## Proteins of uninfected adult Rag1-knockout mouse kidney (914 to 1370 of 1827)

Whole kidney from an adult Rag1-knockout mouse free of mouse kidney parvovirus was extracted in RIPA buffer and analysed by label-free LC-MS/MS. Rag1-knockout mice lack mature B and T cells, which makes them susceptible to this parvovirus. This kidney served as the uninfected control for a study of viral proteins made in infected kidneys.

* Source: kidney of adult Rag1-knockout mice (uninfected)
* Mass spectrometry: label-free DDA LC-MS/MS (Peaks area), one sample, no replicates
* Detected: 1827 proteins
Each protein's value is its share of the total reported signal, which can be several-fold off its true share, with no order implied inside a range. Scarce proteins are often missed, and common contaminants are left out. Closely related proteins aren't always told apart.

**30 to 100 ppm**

| Gene name | Protein name |
| --- | --- |
| Aars1 | Alanine--tRNA ligase, cytoplasmic |
| Aarsd1 | Alanyl-tRNA editing protein Aarsd1 |
| Acaa1b | 3-ketoacyl-CoA thiolase B, peroxisomal |
| Acnat1 | Acyl-coenzyme A amino acid N-acyltransferase 1 |
| Acot1 | Acyl-coenzyme A thioesterase 1 |
| Acot12 | Acetyl-coenzyme A thioesterase |
| Acsf3 | Malonate--CoA ligase ACSF3, mitochondrial |
| Actr1a | Alpha-centractin |
| Acyp1 | Acylphosphatase-1 |
| Adsl | Adenylosuccinate lyase |
| Agk | Acylglycerol kinase, mitochondrial |
| Agps | Alkyldihydroxyacetonephosphate synthase, peroxisomal |
| Ahsg | Alpha-2-HS-glycoprotein |
| Akr1b10 | Aldo-keto reductase family 1 member B10 (aldose reductase) |
| Akr1c18 | Aldo-keto reductase family 1 member C18 |
| Akr1c19 | Aldo-keto reductase family 1 member C19 |
| Aldh16a1 | Aldehyde dehydrogenase family 16 member A1 |
| Amt | Aminomethyltransferase, mitochondrial |
| Anxa1 | Annexin A1 |
| Anxa3 | Annexin A3 |
| Ap1m1 | AP-1 complex subunit mu-1 |
| Apoo | MICOS complex subunit Mic26 |
| Arcn1 | Coatomer subunit delta |
| Arf6 | ADP-ribosylation factor 6 |
| Arhgap1 | Rho GTPase-activating protein 1 |
| Arl8a | ADP-ribosylation factor-like protein 8A |
| Arl8b | ADP-ribosylation factor-like protein 8B |
| Arpc1b | Actin-related protein 2/3 complex subunit 1B |
| Atic | Bifunctional purine biosynthesis protein ATIC |
| Atp6v1g1 | V-type proton ATPase subunit G 1 |
| Atp6v1g3 | V-type proton ATPase subunit G 3 |
| Bsnd | Barttin |
| Ca12 | Carbonic anhydrase 12 |
| Calu | Calumenin |
| Capn1 | Calpain-1 catalytic subunit |
| Car12 | Car12 protein |
| Cavin1 | Caveolae-associated protein 1 |
| Cavin2 | Caveolae-associated protein 2 |
| Cdc37 | Hsp90 co-chaperone Cdc37 |
| Cenpv | Centromere protein V |
| Cfh | Complement factor H |
| Cfl2 | Cofilin-2 |
| Chmp4b | Charged multivesicular body protein 4b |
| Cisd3 | CDGSH iron-sulfur domain-containing protein 3 mitochondrial |
| Ckb | Creatine kinase B-type |
| Cluh | Clustered mitochondria protein homolog |
| Copg1 | Coatomer subunit gamma-1 |
| Cops4 | COP9 signalosome complex subunit 4 |
| Coq8a | Atypical kinase COQ8A, mitochondrial |
| Cox7c | Cytochrome c oxidase subunit 7C mitochondrial |
| Ctsz | Cathepsin Z |
| Cyp2a5 | Cytochrome P450 2A5 |
| Cyp4a10 | Cytochrome P450 4A10 |
| Cyp4b1 | Cytochrome P450 4B1 |
| Dcps | m7GpppX diphosphatase |
| Ddx17 | Probable ATP-dependent RNA helicase DDX17 |
| Decr2 | Peroxisomal 2,4-dienoyl-CoA reductase [(3E)-enoyl-CoA-producing] |
| Dnaja1 | DnaJ homolog subfamily A member 1 |
| Dnaja2 | DnaJ homolog subfamily A member 2 |
| Dnajc3 | DnaJ homolog subfamily C member 3 |
| Dnm1l | Dynamin-1-like protein |
| Dnpep | Aspartyl aminopeptidase |
| Dync1li1 | Cytoplasmic dynein 1 light intermediate chain 1 |
| Eci2 | Enoyl-CoA delta isomerase 2 mitochondrial |
| Eef1d | Elongation factor 1-delta |
| Eif2s1 | Eukaryotic translation initiation factor 2 subunit 1 |
| Eif3c | Eukaryotic translation initiation factor 3 subunit C |
| Eif3e | Eukaryotic translation initiation factor 3 subunit E |
| Eif3l | Eukaryotic translation initiation factor 3 subunit L |
| Eif4a2 | Eukaryotic initiation factor 4A-II |
| Eif4h | Eukaryotic translation initiation factor 4H |
| Eif5b | Eukaryotic translation initiation factor 5B |
| Epb41 | Protein 4.1 |
| Ephx1 | Epoxide hydrolase |
| Ethe1 | Persulfide dioxygenase ETHE1, mitochondrial |
| Fam162a | Protein FAM162A |
| Fggy | FGGY carbohydrate kinase domain-containing protein |
| Fkbp2 | Peptidyl-prolyl cis-trans isomerase FKBP2 |
| Fkbp3 | Peptidylprolyl isomerase |
| Flot2 | Flotillin 2 isoform CRA_a |
| Fth1 | Ferritin heavy chain |
| Ftl1 | Ferritin |
| Ftl2 | Ferritin light chain 2 |
| G3bp1 | Ras GTPase-activating protein-binding protein 1 |
| G6pdx | Glucose-6-phosphate 1-dehydrogenase X |
| Galk1 | Galactokinase |
| Gars1 | Glycine--tRNA ligase |
| Gas2 | Growth arrest-specific protein 2 |
| Gimap4 | GTPase IMAP family member 4 |
| Gipc2 | PDZ domain-containing protein GIPC2 |
| Glb1 | Beta-galactosidase |
| Gldc | Glycine dehydrogenase (decarboxylating), mitochondrial |
| Gm10639 | Glutathione S-transferase |
| Gm27029 | Predicted gene 27029 |
| Gmfb | Glia maturation factor beta |
| Gnai2 | Guanine nucleotide-binding protein G(i) subunit alpha-2 |
| Gnas | Guanine nucleotide-binding protein G(s) subunit alpha isoforms short |
| Gpd1l | Glycerol-3-phosphate dehydrogenase 1-like protein |
| Grpel1 | GrpE protein homolog 1, mitochondrial |
| Gspt1 | Eukaryotic peptide chain release factor GTP-binding subunit ERF3A |
| H6pd | GDH/6PGL endoplasmic bifunctional protein |
| Hbb-b2 | Hemoglobin subunit beta-2 |
| Hnrnpc | Heterogeneous nuclear ribonucleoproteins C1/C2 |
| Hprt1 | Hypoxanthine-guanine phosphoribosyltransferase |
| Hras | GTPase HRas |
| Hsdl2 | Hydroxysteroid dehydrogenase-like protein 2 |
| Hsph1 | Heat shock protein 105 kDa |
| Impa1 | Inositol-1-monophosphatase |
| Isoc1 | Isochorismatase domain-containing protein 1 |
| Itga3 | Integrin alpha-3 |
| Kars | Lysine--tRNA ligase |
| Kars1 | Lysine--tRNA ligase |
| Khdrbs1 | KH domain-containing, RNA-binding, signal transduction-associated protein 1 |
| Khsrp | Far upstream element-binding protein 2 |
| Kpnb1 | Importin subunit beta-1 |
| Krt7 | Keratin, type II cytoskeletal 7 |
| L2hgdh | L-2-hydroxyglutarate dehydrogenase, mitochondrial |
| Lgals1 | Galectin-1 |
| Lipa | Lysosomal acid lipase/cholesteryl ester hydrolase |
| Lrrc59 | Leucine-rich repeat-containing protein 59 |
| Me3 | NADP-dependent malic enzyme, mitochondrial |
| Mecr | Enoyl-[acyl-carrier-protein] reductase, mitochondrial |
| Micos13 | MICOS complex subunit MIC13 |
| Mlec | Malectin |
| Mrrf | Ribosome-recycling factor, mitochondrial |
| Mtap | S-methyl-5'-thioadenosine phosphorylase |
| Mthfsl | 5-formyltetrahydrofolate cyclo-ligase |
| Mtnd5 | NADH-ubiquinone oxidoreductase chain 5 |
| Mug1 | Murinoglobulin-1 |
| Mvp | Major vault protein |
| Myh10 | Myosin-10 |
| Mylk | Myosin light chain kinase, smooth muscle |
| Nadk2 | NAD kinase 2 mitochondrial |
| Naprt | Nicotinate phosphoribosyltransferase |
| Napsa | Napsin-A |
| Naxd | ATP-dependent (S)-NAD(P)H-hydrate dehydratase |
| Ndufab1 | Acyl carrier protein |
| Ndufs6 | NADH dehydrogenase [ubiquinone] iron-sulfur protein 6 mitochondrial |
| Nit1 | Deaminated glutathione amidase |
| Ola1 | Obg-like ATPase 1 |
| Otub1 | Ubiquitin thioesterase OTUB1 |
| Pafah1b1 | Platelet-activating factor acetylhydrolase IB subunit beta |
| Pals2 | Protein PALS2 |
| Pcbd2 | Pterin-4-alpha-carbinolamine dehydratase 2 |
| Pfkl | ATP-dependent 6-phosphofructokinase, liver type |
| Pfn2 | Profilin-2 |
| Pgam2 | Phosphoglycerate mutase 2 |
| Pgm2 | Phosphopentomutase |
| Pgrmc1 | Membrane-associated progesterone receptor component 1 |
| Phpt1 | 14 kDa phosphohistidine phosphatase |
| Plec | Plectin |
| Plg | Plasminogen |
| Plvap | Plasmalemma vesicle-associated protein |
| Pm20d1 | N-fatty-acyl-amino acid synthase/hydrolase PM20D1 |
| Pmm2 | Phosphomannomutase 2 |
| Pnpo | Pyridoxine-5'-phosphate oxidase |
| Ppm1a | Protein phosphatase 1A |
| Ppp1r7 | Protein phosphatase 1 regulatory subunit 7 |
| Prelp | Prolargin |
| Prkar2a | cAMP-dependent protein kinase type II-alpha regulatory subunit |
| Prom1 | Prominin-1 |
| Prps1 | Ribose-phosphate pyrophosphokinase 1 |
| Prps1l3 | Phosphoribosyl pyrophosphate synthetase 1-like 3 |
| Prss1 | trypsin |
| Psmb5 | Proteasome subunit beta type-5 |
| Psmc2 | 26S proteasome regulatory subunit 7 |
| Psmc4 | 26S proteasome regulatory subunit 6B |
| Psmc5 | 26S proteasome regulatory subunit 8 |
| Psmc6 | 26S proteasome regulatory subunit 10B |
| Psmd12 | 26S proteasome non-ATPase regulatory subunit 12 |
| Psmd14 | 26S proteasome non-ATPase regulatory subunit 14 |
| Psmd6 | 26S proteasome non-ATPase regulatory subunit 6 |
| Ptges2 | Prostaglandin E synthase 2 |
| Ptpa | Serine/threonine-protein phosphatase 2A activator |
| Pxn | Paxillin |
| Pyroxd2 | Pyridine nucleotide-disulfide oxidoreductase domain-containing protein 2 |
| Qars1 | Glutamine--tRNA ligase |
| Rab11b | Ras-related protein Rab-11B |
| Rab5c | Ras-related protein Rab-5C |
| Rab6a | Ras-related protein Rab-6A |
| Rala | Ras-related protein Ral-A |
| Rap1a | Ras-related protein Rap-1A |
| Rbbp7 | Histone-binding protein RBBP7 |
| Rdh14 | Retinol dehydrogenase 14 |
| Rdh16f2 | Cis-retinol/3alpha hydroxysterol short-chain dehydrogenase-like protein |
| Ren1 | Renin-1 |
| Ren2 | Renin-2 |
| Rmdn1 | Regulator of microtubule dynamics protein 1 |
| Rnpep | Aminopeptidase B |
| Rpl14 | Large ribosomal subunit protein eL14 |
| Rpl23 | Large ribosomal subunit protein uL14 |
| Rpl28 | Large ribosomal subunit protein eL28 |
| Rps24 | 40S ribosomal protein S24 |
| Rps27l | 40S ribosomal protein S27 |
| Rras | Ras-related protein R-Ras |
| Rrbp1 | Ribosome-binding protein 1 |
| Rtn4ip1 | NAD(P)H oxidoreductase RTN4IP1, mitochondrial |
| S100a10 | Protein S100-A10 |
| S100a11 | Protein S100-A11 |
| Sacm1l | Phosphatidylinositol-3-phosphatase SAC1 |
| Sdr39u1 | Epimerase family protein SDR39U1 |
| Sec24c | Sec24-related gene family member C (S. cerevisiae) |
| Sec31a | Protein transport protein Sec31A |
| Sec62 | Translocation protein SEC62 |
| Sept7 | Septin-7 |
| Septin7 | Septin-7 |
| Serpinb1a | Leukocyte elastase inhibitor A |
| Sfxn2 | Sideroflexin-2 |
| Sfxn3 | Sideroflexin-3 |
| Slc22a1 | Solute carrier family 22 member 1 |
| Slc22a13 | Solute carrier family 22 member 13 |
| Slc22a6 | Solute carrier family 22 member 6 |
| Slc25a1 | Tricarboxylate transport protein, mitochondrial |
| Slc25a15 | Mitochondrial ornithine transporter 1 |
| Slc2a2 | Solute carrier family 2, facilitated glucose transporter member 2 |
| Slc5a2 | Sodium/glucose cotransporter 2 |
| Slc8a1 | Sodium/calcium exchanger 1 |
| Snrnp70 | U1 small nuclear ribonucleoprotein 70 kDa |
| Snrpb | Small nuclear ribonucleoprotein-associated protein B |
| Snrpd1 | Small nuclear ribonucleoprotein Sm D1 |
| Snrpd2 | Small nuclear ribonucleoprotein Sm D2 |
| Snrpn | Small nuclear ribonucleoprotein-associated protein N |
| Snx12 | Sorting nexin 12 isoform CRA_c |
| Snx5 | Sorting nexin-5 |
| Sptb | Spectrin beta chain, erythrocytic |
| Srsf7 | Serine/arginine-rich splicing factor 7 |
| Ssr1 | Translocon-associated protein subunit alpha |
| Syncrip | Heterogeneous nuclear ribonucleoprotein Q |
| Tecr | Very-long-chain enoyl-CoA reductase |
| Timm44 | Mitochondrial import inner membrane translocase subunit TIM44 |
| Timm50 | Mitochondrial import inner membrane translocase subunit TIM50 |
| Tln2 | Talin-2 |
| Tmed4 | Transmembrane emp24 domain-containing protein 4 |
| Tmed9 | Transmembrane emp24 domain-containing protein 9 |
| Tmigd1 | Transmembrane and immunoglobulin domain-containing protein 1 |
| Tomm70 | Mitochondrial import receptor subunit TOM70 |
| Tsfm | Elongation factor Ts, mitochondrial |
| Ttc38 | Tetratricopeptide repeat protein 38 |
| Ttr | Transthyretin |
| Twf1 | Twinfilin-1 |
| Txndc5 | Thioredoxin domain-containing protein 5 |
| Ugt3a1 | UDP-glucuronosyltransferase 3A1 |
| Umod | Uromodulin |
| Uqcrh | Cytochrome b-c1 complex subunit 6, mitochondrial |
| Vapa | Vesicle-associated membrane protein-associated protein A |
| Vars1 | Valine--tRNA ligase |
| Vwa5a | von Willebrand factor A domain-containing protein 5A |
| Ybx1 | Y-box-binding protein 1 |
| Ykt6 | Synaptobrevin homolog YKT6 |
| Yme1l1 | ATP-dependent zinc metalloprotease YME1L1 |

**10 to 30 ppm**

| Symbol | Protein name |
| --- | --- |
| Aacs | Acetoacetyl-CoA synthetase |
| Acp1 | Low molecular weight phosphotyrosine protein phosphatase |
| Acsl5 | Long-chain-fatty-acid--CoA ligase 5 |
| Acss2 | Acetyl-coenzyme A synthetase, cytoplasmic |
| Acyp2 | Acylphosphatase-2 |
| Afg1l | AFG1-like ATPase |
| Agpat3 | 1-acyl-sn-glycerol-3-phosphate acyltransferase gamma |
| Akr1c14 | 3-alpha-hydroxysteroid dehydrogenase type 1 |
| Aldh1a1 | Aldehyde dehydrogenase 1A1 |
| Anp32e | Acidic leucine-rich nuclear phosphoprotein 32 family member E |
| Anxa7 | Annexin A7 |
| Ap1g1 | AP-1 complex subunit gamma-1 |
| Arf5 | ADP-ribosylation factor 5 |
| Arg2 | Arginase-2, mitochondrial |
| Arhgdib | Rho GDP-dissociation inhibitor 2 |
| Arl1 | ADP-ribosylation factor-like protein 1 |
| Arpc3 | Actin-related protein 2/3 complex subunit 3 |
| Arpc5 | Actin-related protein 2/3 complex subunit 5 |
| Arrb1 | Beta-arrestin-1 |
| As3mt | Arsenite methyltransferase |
| Asah1 | Acid ceramidase |
| Atp6v1c2 | V-type proton ATPase subunit C 2 |
| B2m | Beta-2-microglobulin |
| Btf3l4 | Transcription factor BTF3 homolog 4 |
| C4b | Complement C4-B |
| Casr | Extracellular calcium-sensing receptor |
| Cbs | Cystathionine beta-synthase |
| Cd36 | Platelet glycoprotein 4 |
| Cdhr5 | Cadherin-related family member 5 |
| Ces2c | Acylcarnitine hydrolase |
| Chchd6 | MICOS complex subunit |
| Chmp2a | Charged multivesicular body protein 2a |
| Chmp5 | Charged multivesicular body protein 5 |
| Clu | Clusterin |
| Cmpk2 | UMP-CMP kinase 2, mitochondrial |
| Cnpy2 | Protein canopy homolog 2 |
| Cobll1 | Cordon-bleu protein-like 1 |
| Comt | Catechol O-methyltransferase |
| Copb2 | Coatomer subunit beta' |
| Copz1 | Coatomer subunit zeta-1 |
| Coro1c | Coronin-1C |
| Cpt1b | Carnitine O-palmitoyltransferase 1, muscle isoform |
| Csde1 | Cold shock domain-containing protein E1 |
| Csnk2a1 | Casein kinase II subunit alpha |
| Cyfip1 | Cytoplasmic FMR1-interacting protein 1 |
| Cyfip2 | Cytoplasmic FMR1-interacting protein 2 |
| Cyp4a14 | Cytochrome P450 4A14 |
| Dap3 | 28S ribosomal protein S29 mitochondrial |
| Ddb1 | DNA damage-binding protein 1 |
| Dhx15 | DEAH (Asp-Glu-Ala-His) box polypeptide 15 |
| Dlg1 | Disks large homolog 1 |
| Ehd2 | EH domain-containing protein 2 |
| Eif3b | Eukaryotic translation initiation factor 3 subunit B |
| Eif3f | Eukaryotic translation initiation factor 3 subunit F |
| Eif3j1 | Eukaryotic translation initiation factor 3 subunit J-A |
| Eif3j2 | Eukaryotic translation initiation factor 3 subunit J-B |
| Eif4a3 | Eukaryotic initiation factor 4A-III |
| Eif4e | Eukaryotic translation initiation factor 4E |
| Eif4g1 | Eukaryotic translation initiation factor 4 gamma 1 |
| Elavl1 | ELAV-like protein 1 |
| Eml2 | Echinoderm microtubule-associated protein-like 2 |
| Epb41l1 | Band 4.1-like protein 1 |
| Esam | Endothelial cell-selective adhesion molecule |
| Etf1 | Eukaryotic peptide chain release factor subunit 1 |
| Fbp2 | Fructose-1,6-bisphosphatase isozyme 2 |
| Fdx1 | Adrenodoxin, mitochondrial |
| Fdxr | NADPH:adrenodoxin oxidoreductase, mitochondrial |
| Fetub | Fetuin-B |
| Fhl2 | Four and a half LIM domains protein 2 |
| Fkbp4 | Peptidyl-prolyl cis-trans isomerase FKBP4 |
| Fn3krp | Ketosamine-3-kinase |
| Gm10320 | Protein transport protein Sec61 subunit beta |
| Gm20547 | Predicted gene 20547 |
| Gm2a | Ganglioside GM2 activator |
| Gm5580 | Predicted pseudogene 5580 |
| Gmpr | GMP reductase 1 |
| Gmps | GMP synthase [glutamine-hydrolyzing] |
| Gna11 | Guanine nucleotide-binding protein subunit alpha-11 |
| Gna13 | Guanine nucleotide-binding protein subunit alpha-13 |
| Gng12 | Guanine nucleotide-binding protein subunit gamma |
| Gphn | Gephyrin |
| Gsta2 | Glutathione S-transferase A2 |
| Hars1 | Histidine--tRNA ligase, cytoplasmic |
| Hdac2 | Histone deacetylase |
| Hdhd3 | Haloacid dehalogenase-like hydrolase domain-containing protein 3 |
| Hebp1 | Heme-binding protein 1 |
| Hmgb3 | High mobility group protein B3 |
| Hnrnpul1 | Heterogeneous nuclear ribonucleoprotein U-like protein 1 |
| Hnrnpul2 | Heterogeneous nuclear ribonucleoprotein U-like protein 2 |
| Hpx | Hemopexin |
| Hsd3b2 | 3 beta-hydroxysteroid dehydrogenase/Delta 5-->4-isomerase type 2 |
| Hsd3b3 | 3 beta-hydroxysteroid dehydrogenase/Delta 5-->4-isomerase type 3 |
| Iba57 | Iron-sulfur cluster assembly factor IBA57, mitochondrial |
| Icam1 | Intercellular adhesion molecule 1 |
| Impdh2 | Inosine-5'-monophosphate dehydrogenase 2 |
| Irgm1 | Immunity-related GTPase family M protein 1 |
| Isyna1 | Inositol-3-phosphate synthase 1 |
| Itpa | Inosine triphosphate pyrophosphatase |
| Kmo | Kynurenine 3-monooxygenase |
| Lad1 | Ladinin-1 |
| Lars2 | Probable leucine--tRNA ligase, mitochondrial |
| Lims1 | LIM and senescent cell antigen-like-containing domain protein 1 |
| Lman2 | Vesicular integral-membrane protein VIP36 |
| Macroh2a1 | Core histone macro-H2A.1 |
| Magoh | Protein mago nashi homolog |
| Magohb | Protein mago nashi homolog 2 |
| Maoa | Amine oxidase [flavin-containing] A |
| Map2k1 | Dual specificity mitogen-activated protein kinase kinase 1 |
| Mapk1 | Mitogen-activated protein kinase 1 |
| Mars | Methionine--tRNA ligase cytoplasmic |
| Mars1 | Methionine--tRNA ligase, cytoplasmic |
| Mat2b | Methionine adenosyltransferase 2 subunit beta |
| Mgam | Maltase-glucoamylase |
| Mrpl28 | Large ribosomal subunit protein bL28m |
| Mrpl40 | 39S ribosomal protein L40 mitochondrial |
| Mrpl46 | Large ribosomal subunit protein mL46 |
| Mrps34 | Small ribosomal subunit protein mS34 |
| Msrb2 | Methionine-R-sulfoxide reductase B2, mitochondrial |
| Mtch1 | Mitochondrial carrier homolog 1 |
| Mtnd4 | NADH-ubiquinone oxidoreductase chain 4 |
| Myo7b | Unconventional myosin-VIIb |
| Nap1l4 | Nucleosome assembly protein 1-like 4 |
| Nat8f1 | N-acetyltransferase 8 (GCN5-related) family member 1 |
| Nat8f3 | N-acetyltransferase family 8 member 3 |
| Nat8f7 | N-acetyltransferase family 8 member 7 |
| Nfu1 | NFU1 iron-sulfur cluster scaffold homolog, mitochondrial |
| Nherf2 | Na(+)/H(+) exchange regulatory cofactor NHE-RF2 |
| Nomo1 | BOS complex subunit NOMO1 |
| Npepl1 | Probable aminopeptidase NPEPL1 |
| Nqo2 | Ribosyldihydronicotinamide dehydrogenase [quinone] |
| Numa1 | Nuclear mitotic apparatus protein 1 |
| Osbpl8 | Oxysterol-binding protein |
| Oxsm | 3-oxoacyl-[acyl-carrier-protein] synthase, mitochondrial |
| Pak2 | Serine/threonine-protein kinase PAK 2 |
| Pcbp2 | Poly(rC)-binding protein 2 |
| Pcyt1a | Choline-phosphate cytidylyltransferase A |
| Pdcd10 | Programmed cell death protein 10 |
| Pfkm | ATP-dependent 6-phosphofructokinase, muscle type |
| Pgp | Glycerol-3-phosphate phosphatase |
| Plch1 | Phosphoinositide phospholipase C |
| Pmpca | Mitochondrial-processing peptidase subunit alpha |
| Pmpcb | Mitochondrial-processing peptidase subunit beta |
| Ppcs | Phosphopantothenate--cysteine ligase |
| Ppic | Peptidyl-prolyl cis-trans isomerase C |
| Ppp1cb | Serine/threonine-protein phosphatase PP1-beta catalytic subunit |
| Prpf19 | Pre-mRNA-processing factor 19 |
| Psmb3 | Proteasome subunit beta type-3 |
| Psmd1 | 26S proteasome non-ATPase regulatory subunit 1 |
| Psmd13 | 26S proteasome non-ATPase regulatory subunit 13 |
| Psmd3 | 26S proteasome non-ATPase regulatory subunit 3 |
| Psmd5 | 26S proteasome non-ATPase regulatory subunit 5 |
| Psme2 | MCG22048 isoform CRA_a |
| Ptgr3 | Prostaglandin reductase-3 |
| Ptprk | Ptprk protein |
| Ptrh2 | Peptidyl-tRNA hydrolase 2, mitochondrial |
| Q8VE95 | UPF0598 protein C8orf82 homolog |
| Rab18 | Ras-related protein Rab-18 |
| Rab21 | Ras-related protein Rab-21 |
| Rab8a | Ras-related protein Rab-8A |
| Rars1 | Arginine--tRNA ligase, cytoplasmic |
| Rhot1 | Mitochondrial Rho GTPase 1 |
| Rpl13a | 60S ribosomal protein L13a |
| Rsu1 | Ras suppressor protein 1 |
| Rufy1 | RUN and FYVE domain-containing protein 1 |
| Samhd1 | Deoxynucleoside triphosphate triphosphohydrolase SAMHD1 |
| Scamp2 | Secretory carrier-associated membrane protein |
| Scpep1 | Retinoid-inducible serine carboxypeptidase |
| Sdhc | Succinate dehydrogenase cytochrome b560 subunit, mitochondrial |
| Sec23a | Protein transport protein Sec23A |
| Sec61a1 | Protein transport protein Sec61 subunit alpha isoform 1 |
| Sec61b | Protein transport protein Sec61 subunit beta |
| Sephs1 | Selenide, water dikinase 1 |
| Sept9 | Septin-9 |
| Septin9 | Septin-9 |
| Slc22a18 | Solute carrier family 22 member 18 |
| Slc34a1 | Sodium-dependent phosphate transport protein 2A |
| Slc47a1 | Multidrug and toxin extrusion protein 1 |
| Slc5a8 | Sodium-coupled monocarboxylate transporter 1 |
| Slc67a1 | Solute carrier family 22 member 18 |
| Slc9a3r2 | Na(+)/H(+) exchange regulatory cofactor NHE-RF |
| Sntb2 | Beta-2-syntrophin |
| Snx4 | Sorting nexin-4 |
| Sod3 | Extracellular superoxide dismutase [Cu-Zn] |
| Sorbs2 | Sorbin and SH3 domain-containing protein 2 |
| Spta1 | Spectrin alpha chain, erythrocytic 1 |
| Sptbn2 | Spectrin beta chain |
| Srp54 | Signal recognition particle subunit SRP54 |
| Srsf5 | Serine/arginine-rich splicing factor 5 |
| Ssb | Lupus La protein homolog |
| Ssr4 | Translocon-associated protein subunit delta |
| Stk24 | Serine/threonine-protein kinase 24 |
| Stt3b | Dolichyl-diphosphooligosaccharide--protein glycosyltransferase subunit STT3B |
| Tardbp | TAR DNA-binding protein 43 |
| Thop1 | Thimet oligopeptidase |
| Timm13 | Mitochondrial import inner membrane translocase subunit Tim13 |
| Tmed7 | Transmembrane p24-trafficking protein 7 |
| Tmlhe | Trimethyllysine dioxygenase, mitochondrial |
| Tmpo | Lamina-associated polypeptide 2, isoforms beta/delta/epsilon/gamma |
| Tpr | Nuclear pore complex-associated intranuclear coiled-coil protein TPR |
| Txnrd2 | Thioredoxin reductase 2 mitochondrial |
| Uchl3 | Ubiquitin carboxyl-terminal hydrolase isozyme L3 |
| Uggt1 | UDP-glucose:glycoprotein glucosyltransferase 1 |
| Ush1c | Harmonin |
| Usp14 | Ubiquitin carboxyl-terminal hydrolase 14 |
| Vbp1 | Prefoldin subunit 3 |
| Wars1 | Tryptophan--tRNA ligase, cytoplasmic |
| Xdh | Xanthine dehydrogenase/oxidase |